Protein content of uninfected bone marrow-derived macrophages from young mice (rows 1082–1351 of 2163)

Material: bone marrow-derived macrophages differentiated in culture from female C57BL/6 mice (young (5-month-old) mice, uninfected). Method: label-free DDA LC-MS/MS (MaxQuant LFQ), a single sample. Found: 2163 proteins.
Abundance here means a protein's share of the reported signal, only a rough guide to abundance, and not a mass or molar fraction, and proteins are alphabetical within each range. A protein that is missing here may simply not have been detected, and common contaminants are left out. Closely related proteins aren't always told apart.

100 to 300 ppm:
{"gene name": "Adk", "accession": "P55264", "protein name": "Adenosine kinase"}
{"gene name": "Adsl", "accession": "P54822", "protein name": "Adenylosuccinate lyase"}
{"gene name": "Arl1", "accession": "P61211", "protein name": "ADP-ribosylation factor-like protein 1"}
{"gene name": "Dnaja2", "accession": "Q9QYJ0", "protein name": "DnaJ homolog subfamily A member 2"}
{"gene name": "Dnajc2", "accession": "P54103", "protein name": "DnaJ homolog subfamily C member 2"}
{"gene name": "Gmpr2", "accession": "Q99L27", "protein name": "GMP reductase 2"}
{"gene name": "Hars1", "accession": "Q61035", "protein name": "Histidine--tRNA ligase, cytoplasmic"}
{"gene name": "Kars1", "accession": "Q99MN1", "protein name": "Lysine--tRNA ligase"}
{"gene name": "Mindy1", "accession": "Q76LS9", "protein name": "Ubiquitin carboxyl-terminal hydrolase MINDY-1"}
{"gene name": "Nmes1", "accession": "Q810Q5", "protein name": "Normal mucosa of esophagus-specific gene 1 protein"}
{"gene name": "Prpf19", "accession": "Q99KP6", "protein name": "Pre-mRNA-processing factor 19"}
{"gene name": "Sfxn1", "accession": "Q99JR1", "protein name": "Sideroflexin-1"}
{"gene name": "Tfg", "accession": "Q9Z1A1", "protein name": "TFG protein"}
{"gene name": "Tpd52l2", "accession": "Q9CYZ2", "protein name": "Tumor protein D54"}
{"gene name": "Tsn", "accession": "Q62348", "protein name": "Translin"}
{"gene name": "Txn2", "accession": "P97493", "protein name": "Thioredoxin, mitochondrial"}
{"gene name": "Wars1", "accession": "P32921", "protein name": "Tryptophan--tRNA ligase, cytoplasmic"}

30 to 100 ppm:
{"gene": "Acadvl", "accession": "P50544", "name": "Very long-chain specific acyl-CoA dehydrogenase, mitochondrial"}
{"gene": "Acbd3", "accession": "Q8BMP6", "name": "Golgi resident protein GCP60"}
{"gene": "Acly", "accession": "Q91V92", "name": "ATP-citrate synthase"}
{"gene": "Acox3", "accession": "Q9EPL9", "name": "Peroxisomal acyl-coenzyme A oxidase 3"}
{"gene": "Actl6a", "accession": "Q9Z2N8", "name": "Actin-like protein 6A"}
{"gene": "Actr1b", "accession": "Q8R5C5", "name": "Beta-centractin"}
{"gene": "Adgre1", "accession": "Q61549", "name": "Adhesion G protein-coupled receptor E1"}
{"gene": "Adrm1", "accession": "Q9JKV1", "name": "Proteasomal ubiquitin receptor ADRM1"}
{"gene": "Aimp2", "accession": "Q8R010", "name": "Aminoacyl tRNA synthase complex-interacting multifunctional protein 2"}
{"gene": "Aldh16a1", "accession": "Q571I9", "name": "Aldehyde dehydrogenase family 16 member A1"}
{"gene": "Aldh18a1", "accession": "Q9Z110", "name": "Delta-1-pyrroline-5-carboxylate synthase"}
{"gene": "Aldh3a2", "accession": "P47740", "name": "Aldehyde dehydrogenase family 3 member A2"}
{"gene": "Alg5", "accession": "Q9DB25", "name": "Dolichyl-phosphate beta-glucosyltransferase"}
{"gene": "Amdhd2", "accession": "Q8JZV7", "name": "N-acetylglucosamine-6-phosphate deacetylase"}
{"gene": "Ankfy1", "accession": "Q810B6", "name": "Rabankyrin-5"}
{"gene": "Ap2a2", "accession": "P17427", "name": "AP-2 complex subunit alpha-2"}
{"gene": "Ap3s1", "accession": "Q9DCR2", "name": "AP-3 complex subunit sigma-1"}
{"gene": "Apex1", "accession": "P28352", "name": "DNA repair nuclease/redox regulator APEX1"}
{"gene": "Arhgap17", "accession": "Q3UIA2", "name": "Rho GTPase-activating protein 17"}
{"gene": "Arhgef1", "accession": "Q61210", "name": "Rho guanine nucleotide exchange factor 1"}
{"gene": "Arhgef2", "accession": "Q60875", "name": "Rho guanine nucleotide exchange factor 2"}
{"gene": "Arhgef7", "accession": "Q9ES28", "name": "Rho guanine nucleotide exchange factor 7"}
{"gene": "Asph", "accession": "Q8BSY0", "name": "Aspartyl/asparaginyl beta-hydroxylase"}
{"gene": "Ass1", "accession": "P16460", "name": "Argininosuccinate synthase"}
{"gene": "Atp1a3", "accession": "Q6PIC6", "name": "Sodium/potassium-transporting ATPase subunit alpha-3"}
{"gene": "Atp2b1", "accession": "G5E829", "name": "Plasma membrane calcium-transporting ATPase 1"}
{"gene": "Bola2", "accession": "Q8BGS2", "name": "BolA-like protein 2"}
{"gene": "Btk", "accession": "P35991", "name": "Tyrosine-protein kinase BTK"}
{"gene": "Bzw1", "accession": "Q9CQC6", "name": "eIF5-mimic protein 2"}
{"gene": "C3ar1", "accession": "O09047", "name": "C3a anaphylatoxin chemotactic receptor"}
{"gene": "Cab39", "accession": "Q06138", "name": "Calcium-binding protein 39"}
{"gene": "Cacybp", "accession": "Q9CXW3", "name": "Calcyclin-binding protein"}
{"gene": "Calu", "accession": "O35887", "name": "Calumenin"}
{"gene": "Cars1", "accession": "Q9ER72", "name": "Cysteine--tRNA ligase, cytoplasmic"}
{"gene": "Casp1", "accession": "P29452", "name": "Caspase-1"}
{"gene": "Ccdc47", "accession": "Q9D024", "name": "PAT complex subunit CCDC47"}
{"gene": "Ccdc93", "accession": "Q7TQK5", "name": "Coiled-coil domain-containing protein 93"}
{"gene": "Cd48", "accession": "P18181", "name": "CD48 antigen"}
{"gene": "Cers2", "accession": "Q924Z4", "name": "Ceramide synthase 2"}
{"gene": "Chchd3", "accession": "Q9CRB9", "name": "MICOS complex subunit Mic19"}
{"gene": "Chmp1a", "accession": "Q921W0", "name": "Charged multivesicular body protein 1a"}
{"gene": "Chmp2a", "accession": "A0A1B0GT75", "name": "Charged multivesicular body protein 2A"}
{"gene": "Clcn7", "accession": "O70496", "name": "H(+)/Cl(-) exchange transporter 7"}
{"gene": "Clpp", "accession": "O88696", "name": "ATP-dependent Clp protease proteolytic subunit, mitochondrial"}
{"gene": "Commd6", "accession": "Q3V4B5", "name": "COMM domain-containing protein 6"}
{"gene": "Commd9", "accession": "Q8K2Q0", "name": "COMM domain-containing protein 9"}
{"gene": "Comt", "accession": "O88587", "name": "Catechol O-methyltransferase"}
{"gene": "Cops7a", "accession": "Q9CZ04", "name": "COP9 signalosome complex subunit 7a"}
{"gene": "Cox17", "accession": "P56394", "name": "Cytochrome c oxidase copper chaperone"}
{"gene": "Cpt1a", "accession": "P97742", "name": "Carnitine O-palmitoyltransferase 1, liver isoform"}
{"gene": "Crk", "accession": "Q64010", "name": "Adapter molecule crk"}
{"gene": "Csf1r", "accession": "P09581", "name": "Macrophage colony-stimulating factor 1 receptor"}
{"gene": "Csk", "accession": "P41241", "name": "Tyrosine-protein kinase CSK"}
{"gene": "Csnk2a1", "accession": "Q60737", "name": "Casein kinase II subunit alpha"}
{"gene": "Cul1", "accession": "Q9WTX6", "name": "Cullin-1"}
{"gene": "Cyb5r1", "accession": "Q9DB73", "name": "NADH-cytochrome b5 reductase 1"}
{"gene": "Cycs", "accession": "P62897", "name": "Cytochrome c, somatic"}
{"gene": "Dctn3", "accession": "Q9Z0Y1", "name": "Dynactin subunit 3"}
{"gene": "Ddb1", "accession": "Q3U1J4", "name": "DNA damage-binding protein 1"}
{"gene": "Ddi2", "accession": "A2ADY9", "name": "Protein DDI1 homolog 2"}
{"gene": "Ddx1", "accession": "Q91VR5", "name": "ATP-dependent RNA helicase DDX1"}
{"gene": "Ddx19a", "accession": "Q61655", "name": "ATP-dependent RNA helicase DDX19A"}
{"gene": "Ddx6", "accession": "P54823", "name": "Probable ATP-dependent RNA helicase DDX6"}
{"gene": "Decr1", "accession": "Q9CQ62", "name": "2,4-dienoyl-CoA reductase [(3E)-enoyl-CoA-producing], mitochondrial"}
{"gene": "Denr", "accession": "Q9CQJ6", "name": "Density-regulated protein"}
{"gene": "Dhx29", "accession": "Q6PGC1", "name": "ATP-dependent RNA helicase DHX29"}
{"gene": "Eif1a", "accession": "Q60872", "name": "Eukaryotic translation initiation factor 1A"}
{"gene": "Eif2a", "accession": "Q8BJW6", "name": "Eukaryotic translation initiation factor 2A"}
{"gene": "Eif3j1/Eif3j2", "accession": "Q3UGC7", "name": "Eukaryotic translation initiation factor 3 subunit J-A"}
{"gene": "Eif3k", "accession": "Q9DBZ5", "name": "Eukaryotic translation initiation factor 3 subunit K"}
{"gene": "Eif4a2", "accession": "P10630", "name": "Eukaryotic initiation factor 4A-II"}
{"gene": "Emb", "accession": "P21995", "name": "Embigin"}
{"gene": "Epb41l2", "accession": "O70318", "name": "Band 4.1-like protein 2"}
{"gene": "Erap1", "accession": "Q9EQH2", "name": "Endoplasmic reticulum aminopeptidase 1"}
{"gene": "Erlin2", "accession": "Q8BFZ9", "name": "Erlin-2"}
{"gene": "Fabp3", "accession": "P11404", "name": "Fatty acid-binding protein, heart"}
{"gene": "Fcgr3", "accession": "A0A0B4J1M6", "name": "Fc receptor, IgG, low affinity III"}
{"gene": "Fen1", "accession": "P39749", "name": "Flap endonuclease 1"}
{"gene": "Fis1", "accession": "Q9CQ92", "name": "Mitochondrial fission 1 protein"}
{"gene": "Fkbp4", "accession": "P30416", "name": "Peptidyl-prolyl cis-trans isomerase FKBP4"}
{"gene": "Fkbp8", "accession": "O35465", "name": "Peptidyl-prolyl cis-trans isomerase FKBP8"}
{"gene": "Fnbp1", "accession": "Q80TY0", "name": "Formin-binding protein 1"}
{"gene": "G3bp2", "accession": "P97379", "name": "Ras GTPase-activating protein-binding protein 2"}
{"gene": "Galk2", "accession": "Q68FH4", "name": "N-acetylgalactosamine kinase"}
{"gene": "Gdi1", "accession": "P50396", "name": "Rab GDP dissociation inhibitor alpha"}
{"gene": "Gfus", "accession": "P23591", "name": "GDP-L-fucose synthase"}
{"gene": "Ghitm", "accession": "Q91VC9", "name": "Growth hormone-inducible transmembrane protein"}
{"gene": "Gk", "accession": "Q64516", "name": "Glycerol kinase"}
{"gene": "Glmp", "accession": "Q9JHJ3", "name": "Glycosylated lysosomal membrane protein"}
{"gene": "Glo1", "accession": "Q9CPU0", "name": "Lactoylglutathione lyase"}
{"gene": "Glrx5", "accession": "Q80Y14", "name": "Glutaredoxin-related protein 5, mitochondrial"}
{"gene": "Gmppb", "accession": "Q8BTZ7", "name": "Mannose-1-phosphate guanylyltransferase catalytic subunit beta"}
{"gene": "Gna13", "accession": "P27601", "name": "Guanine nucleotide-binding protein subunit alpha-13"}
{"gene": "Gnaq", "accession": "P21279", "name": "Guanine nucleotide-binding protein G(q) subunit alpha"}
{"gene": "Gnas", "accession": "P63094", "name": "Guanine nucleotide-binding protein G(s) subunit alpha isoforms short"}
{"gene": "Gng5", "accession": "Q80SZ7", "name": "Guanine nucleotide-binding protein G(I)/G(S)/G(O) subunit gamma-5"}
{"gene": "Gpd1l", "accession": "Q3ULJ0", "name": "Glycerol-3-phosphate dehydrogenase 1-like protein"}
{"gene": "Gps1", "accession": "Q99LD4", "name": "COP9 signalosome complex subunit 1"}
{"gene": "H2-K1", "accession": "P01901", "name": "H-2 class I histocompatibility antigen, K-B alpha chain"}
{"gene": "Hacd3", "accession": "Q8K2C9", "name": "Very-long-chain (3R)-3-hydroxyacyl-CoA dehydratase 3"}
{"gene": "Hibadh", "accession": "Q99L13", "name": "3-hydroxyisobutyrate dehydrogenase, mitochondrial"}
{"gene": "Hnrnpul2", "accession": "Q00PI9", "name": "Heterogeneous nuclear ribonucleoprotein U-like protein 2"}
{"gene": "Iars1", "accession": "Q8BU30", "name": "Isoleucine--tRNA ligase, cytoplasmic"}
{"gene": "Inf2", "accession": "Q0GNC1", "name": "Inverted formin-2"}
{"gene": "Inppl1", "accession": "Q6P549", "name": "Phosphatidylinositol 3,4,5-trisphosphate 5-phosphatase 2"}
{"gene": "Isoc2a", "accession": "P85094", "name": "Isochorismatase domain-containing protein 2A"}
{"gene": "Isyna1", "accession": "Q9JHU9", "name": "Inositol-3-phosphate synthase 1"}
{"gene": "Itpa", "accession": "Q9D892", "name": "Inosine triphosphate pyrophosphatase"}
{"gene": "Ivd", "accession": "Q9JHI5", "name": "Isovaleryl-CoA dehydrogenase, mitochondrial"}
{"gene": "Jpt2", "accession": "Q6PGH2", "name": "Jupiter microtubule associated homolog 2"}
{"gene": "Kpna4", "accession": "O35343", "name": "Importin subunit alpha-3"}
{"gene": "Lap3", "accession": "Q9CPY7", "name": "Cytosol aminopeptidase"}
{"gene": "Lars1", "accession": "Q8BMJ2", "name": "Leucine--tRNA ligase, cytoplasmic"}
{"gene": "Lonp1", "accession": "Q8CGK3", "name": "Lon protease homolog, mitochondrial"}
{"gene": "Lpcat2", "accession": "Q8BYI6", "name": "Lysophosphatidylcholine acyltransferase 2"}
{"gene": "Lrrc25", "accession": "Q8K1T1", "name": "Leucine-rich repeat-containing protein 25"}
{"gene": "Lsm3", "accession": "P62311", "name": "U6 snRNA-associated Sm-like protein LSm3"}
{"gene": "Lyn", "accession": "P25911", "name": "Tyrosine-protein kinase Lyn"}
{"gene": "Lypla1", "accession": "P97823", "name": "Acyl-protein thioesterase 1"}
{"gene": "Macf1", "accession": "Q9QXZ0", "name": "Microtubule-actin cross-linking factor 1, isoforms 1/2/3/4"}
{"gene": "Mapk14", "accession": "P47811", "name": "Mitogen-activated protein kinase 14"}
{"gene": "Mars1", "accession": "Q68FL6", "name": "Methionine--tRNA ligase, cytoplasmic"}
{"gene": "Mat2a", "accession": "Q3THS6", "name": "S-adenosylmethionine synthase isoform type-2"}
{"gene": "Matr3", "accession": "Q8K310", "name": "Matrin-3"}
{"gene": "Memo1", "accession": "Q91VH6", "name": "Protein MEMO1"}
{"gene": "Mical1", "accession": "Q8VDP3", "name": "[F-actin]-monooxygenase MICAL1"}
{"gene": "Mob1a/Mob1b", "accession": "Q921Y0", "name": "MOB kinase activator 1A"}
{"gene": "Myo1c", "accession": "Q9WTI7", "name": "Unconventional myosin-Ic"}
{"gene": "Myo5a", "accession": "Q99104", "name": "Unconventional myosin-Va"}
{"gene": "Naa11/Naa10", "accession": "Q3UX61", "name": "N-alpha-acetyltransferase 11"}
{"gene": "Naa15", "accession": "Q80UM3", "name": "N-alpha-acetyltransferase 15, NatA auxiliary subunit"}
{"gene": "Naga", "accession": "Q9QWR8", "name": "Alpha-N-acetylgalactosaminidase"}
{"gene": "Nasp", "accession": "Q99MD9", "name": "Nuclear autoantigenic sperm protein"}
{"gene": "Naxe", "accession": "Q8K4Z3", "name": "NAD(P)H-hydrate epimerase"}
{"gene": "Nfs1", "accession": "Q9Z1J3", "name": "Cysteine desulfurase"}
{"gene": "Nop56", "accession": "Q9D6Z1", "name": "Nucleolar protein 56"}
{"gene": "Nqo2", "accession": "Q9JI75", "name": "Ribosyldihydronicotinamide dehydrogenase [quinone]"}
{"gene": "Nucb2", "accession": "P81117", "name": "Nucleobindin-2"}
{"gene": "Nudc", "accession": "O35685", "name": "Nuclear migration protein nudC"}
{"gene": "Nup155", "accession": "Q99P88", "name": "Nuclear pore complex protein Nup155"}
{"gene": "Oxsr1", "accession": "Q6P9R2", "name": "Serine/threonine-protein kinase OSR1"}
{"gene": "P2rx4", "accession": "Q9JJX6", "name": "P2X purinoceptor 4"}
{"gene": "Pacsin2", "accession": "Q9WVE8", "name": "Protein kinase C and casein kinase substrate in neurons protein 2"}
{"gene": "Parvb", "accession": "Q9ES46", "name": "Beta-parvin"}
{"gene": "Pcyox1", "accession": "Q9CQF9", "name": "Prenylcysteine oxidase 1"}
{"gene": "Pdap1", "accession": "Q3UHX2", "name": "28 kDa heat- and acid-stable phosphoprotein"}
{"gene": "Pdcd10", "accession": "Q8VE70", "name": "Programmed cell death protein 10"}
{"gene": "Pdcd5", "accession": "P56812", "name": "Programmed cell death protein 5"}
{"gene": "Pdcd6", "accession": "P12815", "name": "Programmed cell death protein 6"}
{"gene": "Pdha1", "accession": "P35486", "name": "Pyruvate dehydrogenase E1 component subunit alpha, somatic form, mitochondrial"}
{"gene": "Pdxdc1", "accession": "Q99K01", "name": "Pyridoxal-dependent decarboxylase domain-containing protein 1"}
{"gene": "Pfdn2", "accession": "O70591", "name": "Prefoldin subunit 2"}
{"gene": "Pfkl", "accession": "P12382", "name": "ATP-dependent 6-phosphofructokinase, liver type"}
{"gene": "Pgm1", "accession": "Q9D0F9", "name": "Phosphoglucomutase-1"}
{"gene": "Pgm2", "accession": "Q7TSV4", "name": "Phosphopentomutase"}
{"gene": "Pgrmc1", "accession": "O55022", "name": "Membrane-associated progesterone receptor component 1"}
{"gene": "Pin1", "accession": "Q9QUR7", "name": "Peptidyl-prolyl cis-trans isomerase NIMA-interacting 1"}
{"gene": "Pip4k2a", "accession": "O70172", "name": "Phosphatidylinositol 5-phosphate 4-kinase type-2 alpha"}
{"gene": "Pip4k2c", "accession": "Q91XU3", "name": "Phosphatidylinositol 5-phosphate 4-kinase type-2 gamma"}
{"gene": "Pitpnb", "accession": "P53811", "name": "Phosphatidylinositol transfer protein beta isoform"}
{"gene": "Pla2g15", "accession": "Q8VEB4", "name": "Lysosomal phospholipase A and acyltransferase"}
{"gene": "Pla2g7", "accession": "Q60963", "name": "Platelet-activating factor acetylhydrolase"}
{"gene": "Pmpcb", "accession": "Q9CXT8", "name": "Mitochondrial-processing peptidase subunit beta"}
{"gene": "Ppa1", "accession": "Q9D819", "name": "Inorganic pyrophosphatase"}
{"gene": "Ppil1", "accession": "Q9D0W5", "name": "Peptidyl-prolyl cis-trans isomerase-like 1"}
{"gene": "Ppp1cc", "accession": "P63087", "name": "Serine/threonine-protein phosphatase PP1-gamma catalytic subunit"}
{"gene": "Ppp1r18", "accession": "Q8BQ30", "name": "Phostensin"}
{"gene": "Ppp6c", "accession": "Q9CQR6", "name": "Serine/threonine-protein phosphatase 6 catalytic subunit"}
{"gene": "Prkaa1", "accession": "Q5EG47", "name": "5'-AMP-activated protein kinase catalytic subunit alpha-1"}
{"gene": "Prkacb", "accession": "P68181", "name": "cAMP-dependent protein kinase catalytic subunit beta"}
{"gene": "Prkag1", "accession": "O54950", "name": "5'-AMP-activated protein kinase subunit gamma-1"}
{"gene": "Prmt1", "accession": "Q9JIF0", "name": "Protein arginine N-methyltransferase 1"}
{"gene": "Prrc1", "accession": "Q3UPH1", "name": "Protein PRRC1"}
{"gene": "Psmd9", "accession": "Q9CR00", "name": "26S proteasome non-ATPase regulatory subunit 9"}
{"gene": "Ptgs1", "accession": "P22437", "name": "Prostaglandin G/H synthase 1"}
{"gene": "Ptp4a2/Ptp4a1", "accession": "O70274", "name": "Protein tyrosine phosphatase type IVA 2"}
{"gene": "Ptpn1", "accession": "P35821", "name": "Tyrosine-protein phosphatase non-receptor type 1"}
{"gene": "Ptpn18", "accession": "Q61152", "name": "Tyrosine-protein phosphatase non-receptor type 18"}
{"gene": "Ptpra", "accession": "P18052", "name": "Receptor-type tyrosine-protein phosphatase alpha"}
{"gene": "Pura", "accession": "P42669", "name": "Transcriptional activator protein Pur-alpha"}
{"gene": "Rab5a", "accession": "Q9CQD1", "name": "Ras-related protein Rab-5A"}
{"gene": "Ralb", "accession": "Q9JIW9", "name": "Ras-related protein Ral-B"}
{"gene": "Rdx", "accession": "P26043", "name": "Radixin"}
{"gene": "Rer1", "accession": "Q9CQU3", "name": "Protein RER1"}
{"gene": "Rexo2", "accession": "Q9D8S4", "name": "Oligoribonuclease, mitochondrial"}
{"gene": "Rftn1", "accession": "Q6A0D4", "name": "Raftlin"}
{"gene": "Rheb", "accession": "Q921J2", "name": "GTP-binding protein Rheb"}
{"gene": "Rpe", "accession": "Q8VEE0", "name": "Ribulose-phosphate 3-epimerase"}
{"gene": "Rps27l", "accession": "Q6ZWY3", "name": "Small ribosomal subunit protein eS27-like"}
{"gene": "Rraga/Rragb", "accession": "Q80X95", "name": "Ras-related GTP-binding protein A"}
{"gene": "Rragc/Rragd", "accession": "Q99K70", "name": "Ras-related GTP-binding protein C"}
{"gene": "Ruvbl2", "accession": "Q9WTM5", "name": "RuvB-like 2"}
{"gene": "S100a1", "accession": "P56565", "name": "Protein S100-A1"}
{"gene": "Sae1", "accession": "Q9R1T2", "name": "SUMO-activating enzyme subunit 1"}
{"gene": "Sarnp", "accession": "Q9D1J3", "name": "SAP domain-containing ribonucleoprotein"}
{"gene": "Sec23b", "accession": "Q9D662", "name": "Protein transport protein Sec23B"}
{"gene": "Serpinb6b", "accession": "O08804", "name": "NK13"}
{"gene": "Sf1", "accession": "Q64213", "name": "Splicing factor 1"}
{"gene": "Sf3a2", "accession": "Q62203", "name": "Splicing factor 3A subunit 2"}
{"gene": "Sf3b3", "accession": "Q921M3", "name": "Splicing factor 3B subunit 3"}
{"gene": "Sgta", "accession": "Q8BJU0", "name": "Small glutamine-rich tetratricopeptide repeat-containing protein alpha"}
{"gene": "Sh3gl1", "accession": "Q62419", "name": "Endophilin-A2"}
{"gene": "Sh3kbp1", "accession": "Q8R550", "name": "SH3 domain-containing kinase-binding protein 1"}
{"gene": "Skap2", "accession": "Q3UND0", "name": "Src kinase-associated phosphoprotein 2"}
{"gene": "Skp1", "accession": "Q9WTX5", "name": "S-phase kinase-associated protein 1"}
{"gene": "Slc39a7", "accession": "Q31125", "name": "Zinc transporter SLC39A7"}
{"gene": "Slk", "accession": "O54988", "name": "STE20-like serine/threonine-protein kinase"}
{"gene": "Snca", "accession": "O55042", "name": "Alpha-synuclein"}
{"gene": "Snx6", "accession": "Q6P8X1", "name": "Sorting nexin-6"}
{"gene": "Sord", "accession": "Q64442", "name": "Sorbitol dehydrogenase"}
{"gene": "Specc1", "accession": "Q5SXY1", "name": "Cytospin-B"}
{"gene": "Srm", "accession": "Q64674", "name": "Spermidine synthase"}
{"gene": "Srp9", "accession": "P49962", "name": "Signal recognition particle 9 kDa protein"}
{"gene": "Srrm2", "accession": "Q8BTI8", "name": "Serine/arginine repetitive matrix protein 2"}
{"gene": "Srsf7", "accession": "Q8BL97", "name": "Serine/arginine-rich splicing factor 7"}
{"gene": "Ssb", "accession": "P32067", "name": "Lupus La protein homolog"}
{"gene": "Stt3b", "accession": "Q3TDQ1", "name": "Dolichyl-diphosphooligosaccharide--protein glycosyltransferase subunit STT3B"}
{"gene": "Stxbp2", "accession": "Q64324", "name": "Syntaxin-binding protein 2"}
{"gene": "Sugt1", "accession": "Q9CX34", "name": "Protein SGT1 homolog"}
{"gene": "Swap70", "accession": "Q6A028", "name": "Switch-associated protein 70"}
{"gene": "Taok3", "accession": "Q8BYC6", "name": "Serine/threonine-protein kinase TAO3"}
{"gene": "Tapbp", "accession": "Q9R233", "name": "Tapasin"}
{"gene": "Tars1", "accession": "Q9D0R2", "name": "Threonine--tRNA ligase 1, cytoplasmic"}
{"gene": "Tbxas1", "accession": "P36423", "name": "Thromboxane-A synthase"}
{"gene": "Tes", "accession": "P47226", "name": "Testin"}
{"gene": "Tm9sf4", "accession": "Q8BH24", "name": "Transmembrane 9 superfamily member 4"}
{"gene": "Tmem33", "accession": "Q9CR67", "name": "Transmembrane protein 33"}
{"gene": "Tmlhe", "accession": "Q91ZE0", "name": "Trimethyllysine dioxygenase, mitochondrial"}
{"gene": "Tmt1a", "accession": "Q8C6B0", "name": "Methyltransferase like 7A1"}
{"gene": "Tnfaip8l2", "accession": "Q9D8Y7", "name": "Tumor necrosis factor alpha-induced protein 8-like protein 2"}
{"gene": "Tns3", "accession": "Q5SSZ5", "name": "Tensin-3"}
{"gene": "Tollip", "accession": "Q9QZ06", "name": "Toll-interacting protein"}
{"gene": "Tomm40", "accession": "Q9QYA2", "name": "Mitochondrial import receptor subunit TOM40 homolog"}
{"gene": "Trap1", "accession": "Q9CQN1", "name": "Heat shock protein 75 kDa, mitochondrial"}
{"gene": "Tsfm", "accession": "Q9CZR8", "name": "Elongation factor Ts, mitochondrial"}
{"gene": "Txndc12", "accession": "Q9CQU0", "name": "Thioredoxin domain-containing protein 12"}
{"gene": "U2af1", "accession": "Q9D883", "name": "Splicing factor U2AF 35 kDa subunit"}
{"gene": "U2af2", "accession": "P26369", "name": "Splicing factor U2AF 65 kDa subunit"}
{"gene": "Ube2i", "accession": "P63280", "name": "SUMO-conjugating enzyme UBC9"}
{"gene": "Ufsp2", "accession": "Q99K23", "name": "Ufm1-specific protease 2"}
{"gene": "Unc93b1", "accession": "Q8VCW4", "name": "Protein unc-93 homolog B1"}
{"gene": "Uqcrb", "accession": "Q9D855", "name": "Cytochrome b-c1 complex subunit 7"}
{"gene": "Vma22", "accession": "Q8VE99", "name": "Vacuolar ATPase assembly protein VMA22"}
{"gene": "Vps11", "accession": "Q91W86", "name": "Vacuolar protein sorting-associated protein 11 homolog"}
{"gene": "Vps25", "accession": "Q9CQ80", "name": "Vacuolar protein-sorting-associated protein 25"}
{"gene": "Vps4b", "accession": "P46467", "name": "Vacuolar protein sorting-associated protein 4B"}
{"gene": "Vti1b", "accession": "O88384", "name": "Vesicle transport through interaction with t-SNAREs homolog 1B"}
{"gene": "Washc4", "accession": "Q3UMB9", "name": "WASH complex subunit 4"}
{"gene": "Washc5", "accession": "Q8C2E7", "name": "WASH complex subunit 5"}
{"gene": "Wdr91", "accession": "Q7TMQ7", "name": "WD repeat-containing protein 91"}
{"gene": "Xpnpep1", "accession": "Q6P1B1", "name": "Xaa-Pro aminopeptidase 1"}
{"gene": "Zmpste24", "accession": "Q80W54", "name": "CAAX prenyl protease 1 homolog"}
{"gene": "Zyx", "accession": "Q62523", "name": "Zyxin"}